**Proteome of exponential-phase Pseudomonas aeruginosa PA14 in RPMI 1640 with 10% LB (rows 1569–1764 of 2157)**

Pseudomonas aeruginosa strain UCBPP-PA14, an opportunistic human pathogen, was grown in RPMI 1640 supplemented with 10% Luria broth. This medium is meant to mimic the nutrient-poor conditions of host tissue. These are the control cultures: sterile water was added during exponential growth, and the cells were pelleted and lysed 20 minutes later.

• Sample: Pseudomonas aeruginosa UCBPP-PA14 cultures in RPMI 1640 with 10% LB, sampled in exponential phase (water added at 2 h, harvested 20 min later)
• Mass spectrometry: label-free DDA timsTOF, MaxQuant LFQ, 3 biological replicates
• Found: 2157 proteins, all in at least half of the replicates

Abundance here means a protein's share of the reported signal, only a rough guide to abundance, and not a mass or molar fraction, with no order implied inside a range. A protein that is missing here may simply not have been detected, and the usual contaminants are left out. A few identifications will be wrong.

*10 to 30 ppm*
gene	protein id	protein
amn	A0A0H2ZFN6	AMP nucleosidase
apt	Q02K26	Adenine phosphoribosyltransferase
bioA	A0A0H2ZJE2	Putative pyridoxal-dependent aminotransferase
blc	A0A0H2ZIU4	Outer membrane lipoprotein Blc
cadA	A0A0H2ZF06	Putative metal-transporting P-type ATPase
cmpX	A0A0H2Z8M2	Putative cytoplasmic membrane protein
coaE	A0A0H2ZFX2	Dephospho-CoA kinase
cobL	A0A0H2ZD02	Precorrin-6y-dependent methyltransferase CobL
cspD	A0A0H2ZC07	Cold shock-like protein CspD
cycH	A0A0H2Z8I7	Cytochrome c-type biogenesis protein
dhs	A0A0H2ZCV0	Phospho-2-dehydro-3-deoxyheptonate aldolase
dxr	Q02RC2	1-deoxy-D-xylulose 5-phosphate reductoisomerase
engB	Q02DL7	Probable GTP-binding protein EngB
eprS	A0A0H2ZEM3	Putative serine protease
estB	A0A0H2ZFH5	Carboxylesterase
eutB	A0A0H2ZEL8	Ethanolamine ammonia-lyase large subunit, EutB
exoU	A0A0H2Z7I6	ExoU
fdhA	A0A0H2ZJC2	Glutathione-independent formaldehyde dehydrogenase
fdhE	A0A0H2ZHX4	Protein FdhE homolog
fimX	A0A0H2ZHA6	Uncharacterized protein
flgG	A0A0H2Z825	Flagellar basal-body rod protein FlgG
flgH	Q02IQ0	Flagellar L-ring protein
flgI	Q02IQ1	Flagellar P-ring protein
fliM	A0A0H2Z8Z5	Flagellar motor switch protein FliM
gcd	A0A0H2ZB70	Glucose dehydrogenase
glgX	A0A0H2ZAR3	Putative glycosyl hydrolase
gltJ	A0A0H2Z8S4	Putative permease of ABC transporter
gnd	A0A0H2ZB46	Gluconate dehydrogenase
hemA	Q02G08	Glutamyl-tRNA reductase
hflC	A0A0H2ZIC7	Protein HflC
hisE	Q02EV0	Phosphoribosyl-ATP pyrophosphatase
lasB	Q02RJ6	Elastase
lolB	Q02G06	Outer-membrane lipoprotein LolB
lpd3	A0A0H2ZHZ0	Dihydrolipoyl dehydrogenase
mdaB	A0A0H2ZC32	Putative NADPH specific quinone oxidoreductase
metE	Q02L76	5-methyltetrahydropteroyltriglutamate--homocysteine methyltransferase
mfd	A0A0H2ZD58	Transcription-repair-coupling factor
miaE	A0A0H2Z9G6	Putative tRNA-(Ms(2)io(6)a)-hydroxylase
mmsB	A0A0H2ZDC2	3-hydroxyisobutyrate dehydrogenase
moeB	A0A0H2ZHK9	Molybdopterin biosynthesis MoeB protein
mpl	A0A0H2ZLZ2	UDP-N-acetylmuramate--L-alanyl-gamma-D-glutamyl-meso-2,6-diaminoheptandioate ligase
mraZ	Q02H19	Transcriptional regulator MraZ
mutS	Q02R92	DNA mismatch repair protein MutS
nadB	A0A0H2Z7B0	L-aspartate oxidase
nasS	A0A0H2Z9Y4	Nitrate-binding protein NasS
nirN	A0A0H2ZLC5	Putative c-type cytochrome
nqrC	A0A0H2ZCY5	Na(+)-translocating NADH-quinone reductase subunit C
nqrF	Q02PF8	Na(+)-translocating NADH-quinone reductase subunit F
opbA	A0A0H2Z9X9	Porin
opdQ	A0A0H2ZD83	Putative outer membrane porin
orn	Q02F67	Oligoribonuclease
PA14_00080	A0A0H2ZJK8	Cytochrome c domain-containing protein
PA14_00680	A0A0H2ZK09	Putative transcriptional regulator, LysR family
PA14_01160	A0A0H2ZK27	Phage_base_V domain-containing protein
PA14_02910	A0A0H2ZKF0	Putative transcriptional regulator, IclR family
PA14_03130	A0A0H2ZJP0	UbiD-like decarboxylase
PA14_03265	A0A0H2ZL66	DUF4194 domain-containing protein
PA14_03855	A0A0H2ZM12	Probable periplasmic polyamine binding protein
PA14_04160	A0A0H2ZKP7	Putatitve transcriptional regulator
PA14_05970	A0A0H2ZL74	Zn_protease domain-containing protein
PA14_06120	A0A0H2ZL85	Putative glutathione S-transferase
PA14_06310	A0A0H2ZL27	Glycine cleavage system transcriptional repressor
PA14_06460	A0A0H2ZLI0	Putative hydrolase
PA14_06950	A0A0H2ZLF2	Putative transcriptional regulator, LuxR family
PA14_07810	A0A0H2ZLL6	DUF3530 family protein
PA14_08210	A0A0H2ZKM6	Putative major tail protein V
PA14_09690	A0A0H2ZG93	Putative two-component response regulator
PA14_10020	A0A0H2ZG99	Gamma-glutamylcyclotransferase AIG2-like domain-containing protein
PA14_10210	A0A0H2ZG87	Putative oxidoreductase
PA14_10530	A0A0H2ZG17	Putative transcriptional regulator, GntR family
PA14_11480	A0A0H2ZFL8	ABC transporter substrate-binding protein
PA14_11750	A0A0H2ZFJ6	Probable acetyltransferase
PA14_11890	A0A0H2ZFS5	Oxidoreductase
PA14_12860	A0A0H2ZFC7	Nitroreductase domain-containing protein
PA14_14270	A0A0H2ZE65	Putative hydrolase, isochorismatase family
PA14_14300	A0A0H2ZFF9	Putative zinc-binding oxidoreductase
PA14_14370	A0A0H2ZFF4	Putative ABC-transporter ATP-binding component
PA14_15770	A0A0H2ZF17	NGG1p interacting factor NIF3
PA14_16330	A0A0H2ZF28	WG repeat-containing protein
PA14_16390	A0A0H2ZEQ9	Putative glucose-methanol-choline oxidoreductase
PA14_16550	A0A0H2ZEQ0	Putative transcriptional regulator, TetR family
PA14_17790	A0A0H2ZEF4	Putative LysR-family transcriptional regulator
PA14_19350	A0A0H2ZE57	Putative peptidase or cellulase
PA14_19380	A0A0H2ZED2	Putative transcriptional regulator
PA14_20700	A0A0H2ZCU7	Putative glycosyltransferase
PA14_21120	A0A0H2ZDZ5	Secreted protein
PA14_21900	A0A0H2ZDT3	Putative HAD-superfamily hydrolase
PA14_22870	A0A0H2ZCC7	Uncharacterized protein
PA14_23480	A0A0H2ZDM5	Putative competence protein
PA14_25140	A0A0H2ZD62	Uncharacterized protein
PA14_26190	A0A0H2ZD01	Alpha/beta hydrolase
PA14_27360	A0A0H2ZCT2	Putative enoyl-CoA hydratase
PA14_30990	A0A0H2ZAN6	Transmembrane anchor protein
PA14_31580	A0A0H2ZBU8	Putative acyl-CoA dehydrogenase
PA14_35270	A0A0H2Z9V7	Putative cytochrome c
PA14_35840	Q02M20	Uncharacterized protein PA14_35840
PA14_35850	A0A0H2ZB06	Uncharacterized protein
PA14_36270	A0A0H2Z9N2	Putative 3-hydroxyisobutyrate dehydrogenase
PA14_38710	A0A0H2Z943	MmcQ/YjbR family DNA-binding protein
PA14_39390	A0A0H2Z907	Ribosomal protein S6 modification enzyme
PA14_40180	A0A0H2Z9R6	Putative oxidoreductase subunit
PA14_40200	A0A0H2ZA35	Putative exported oxidoreductase
PA14_40700	A0A0H2Z9L4	YbaK/aminoacyl-tRNA synthetase-associated domain-containing protein
PA14_40890	A0A0H2ZA18	Putative short-chain dehydrogenase
PA14_41710	A0A0H2Z8L8	Putative membrain protein
PA14_42090	A0A0H2Z8I8	Putative acyl-CoA thiolase
PA14_43290	A0A0H2Z890	Putative lipoprotein
PA14_43740	A0A0H2Z9G9	Putative 5-oxo-L-prolinase
PA14_44320	A0A0H2Z8U1	Putative hydrolase
PA14_44480	A0A0H2Z9C0	Uncharacterized protein
PA14_45430	A0A0H2Z8H7	Putative short-chain dehydrogenase
PA14_46520	A0A0H2Z7I2	Lipoprotein
PA14_46740	A0A0H2Z7G3	YbaK/aminoacyl-tRNA synthetase-associated domain-containing protein
PA14_48320	A0A0H2Z749	Thioredoxin family protein
PA14_48710	A0A0H2Z7X5	DUF1857 family protein
PA14_49030	A0A0H2Z8C5	AAA_31 domain-containing protein
PA14_49930	A0A0H2Z7Y8	S1 motif domain-containing protein
PA14_50240	A0A0H2Z7U8	Flagellar protein FliT
PA14_50570	A0A0H2Z7S6	Tetratricopeptide repeat protein
PA14_50900	Q02IK5	UPF0225 protein PA14_50900
PA14_51090	A0A0H2Z7M3	Probable short-chain dehydrogenase
PA14_51480	A0A0H2Z7J1	HPt domain-containing protein
PA14_52370	A0A0H2Z7C8	Bacterial virulence domain-containing protein
PA14_53160	A0A0H2Z6Y2	DSBA-like thioredoxin domain-containing protein
PA14_53230	A0A0H2Z6V6	Probable oxidoreductase
PA14_53840	A0A0H2Z6Q4	DUF3509 domain-containing protein
PA14_56620	A0A0H2ZGD0	Putative transcriptional regulator
PA14_56700	A0A0H2ZGS8	Chromosome segregation ATPase
PA14_56990	A0A0H2ZFJ4	Chromosome partitioning protein ParB
PA14_57200	A0A0H2ZGN8	Putative glutathione S-transferase
PA14_57850	A0A0H2ZFP5	Mce/MlaD domain-containing protein
PA14_58230	A0A0H2ZGV4	DUF2135 domain-containing protein
PA14_58820	A0A0H2ZGZ0	FAD/FMN-containing dehydrogenase
PA14_60560	A0A0H2ZHM4	TraR/DksA family transcriptional regulator
PA14_61140	A0A0H2ZHI5	Putative oxidoreductase, small subunit
PA14_61180	A0A0H2ZHB3	Phage infection protein
PA14_61960	A0A0H2ZHP0	Uncharacterized protein
PA14_62650	A0A0H2ZI19	DUF748 domain-containing protein
PA14_63280	A0A0H2ZI49	Putative transcriptional regulator
PA14_63340	A0A0H2ZHZ2	Putative lipoprotein
PA14_64430	A0A0H2ZI64	Uncharacterized protein
PA14_65380	A0A0H2ZIH8	t(6)A37 threonylcarbamoyladenosine biosynthesis protein TsaE
PA14_65520	A0A0H2ZI89	Molecular chaperone
PA14_65720	A0A0H2ZIJ5	Putative lipoprotein
PA14_65920	A0A0H2ZIB0	Putative extracellular solute-binding protein
PA14_66120	A0A0H2ZIC4	Spore protein YkvP/CgeB glycosyl transferase-like domain-containing protein
PA14_67540	A0A0H2ZHL1	Methyltransferase domain-containing protein
PA14_68250	A0A0H2ZIN9	Probable two-component response regulator
PA14_69340	A0A0H2ZJ63	Putative ATP-binding component of ABC transporter
PA14_69700	A0A0H2ZJB6	DUF484 family protein
PA14_70350	A0A0H2ZJD7	Putative thioesterase
PA14_70560	A0A0H2ZI92	Putative transcriptional regulator, LysR family
PA14_72130	A0A0H2ZJI1	CENP-V/GFA domain-containing protein
PA14_72540	A0A0H2ZJF7	Vitamin B12-dependent ribonucleotide reductase
pac	A0A0H2Z6M3	Putative penicillin amidase
parE	A0A0H2ZIJ2	DNA topoisomerase 4 subunit B
pchA	A0A0H2ZGC4	Isochorismate synthase
pchC	A0A0H2ZG68	Pyochelin biosynthetic protein PchC
pdhR	A0A0H2ZHP6	Putative transcriptional regulator, GntR family
pdxA	A0A0H2ZLL0	4-hydroxythreonine-4-phosphate dehydrogenase
phoU	A0A0H2ZJ65	Phosphate-specific transport system accessory protein PhoU
pilU	A0A0H2ZL88	Twitching motility protein PilU
popB	A0A0H2Z9N3	Translocator protein PopB
potD	A0A0H2ZEN8	Polyamine ABC transporter protein
potF	A0A0H2ZC59	Putative periplasmic spermidine/putrescine-binding protein
potF4	A0A0H2ZCG4	Putative periplasmic spermidine/putrescine-binding protein
pqqB	Q02LD3	Coenzyme PQQ synthesis protein B
pscP	A0A0H2Z9Q4	Translocation protein in type III secretion
psfA	A0A0H2ZL17	Putative glutathione S-transferase
psiF	A0A0H2ZH44	Putative phosphate starvation-inducible protein
purN	A0A0H2Z6A5	Phosphoribosylglycinamide formyltransferase
queE	A0A0H2Z776	7-carboxy-7-deazaguanine synthase
ribD	A0A0H2ZFZ9	Riboflavin biosynthesis protein RibD
rmd	A0A0H2ZIL5	Oxidoreductase Rmd
rmlD	A0A0H2ZHP4	dTDP-4-dehydrorhamnose reductase
rpoN	A0A0H2ZGR9	RNA polymerase sigma-54 factor
rrmA	A0A0H2Z858	rRNA methyltransferase
rsaL	A0A0H2Z7N2	Regulatory protein RsaL
rsmG	Q02DE4	Ribosomal RNA small subunit methyltransferase G
selU	Q02KC8	tRNA 2-selenouridine synthase
sltB1	A0A0H2ZFQ6	Soluble lytic transglycosylase B
speB1	A0A0H2ZKZ0	Agmatinase
spuB	A0A0H2ZKT2	Glutamine synthetase
thyA	Q02U73	Thymidylate synthase
trmD	Q02RL6	tRNA (guanine-N(1)-)-methyltransferase
vacJ	A0A0H2ZCE5	Putative lipoprotein
wbpM	A0A0H2ZDH7	Nucleotide sugar epimerase/dehydratase WbpM
wspA	A0A0H2ZEY3	Putative methyl-accepting chemotaxis transducer
wspD	A0A0H2ZEQ5	CheW domain protein
wspR	A0A0H2ZEX4	Probable two-component response regulator
xdhA	A0A0H2Z8N3	Xanthine dehydrogenase
yajC	A0A0H2ZF92	Sec translocon accessory complex subunit YajC
ycaJ	A0A0H2ZC58	Replication-associated recombination protein A
yciK	A0A0H2ZDJ2	Putative oxidoreductase, short-chain dehydrogenase/reductase family
yhhF	A0A0H2ZKG3	Ribosomal RNA small subunit methyltransferase D
znuA	A0A0H2ZIQ9	High-affinity zinc uptake system protein ZnuA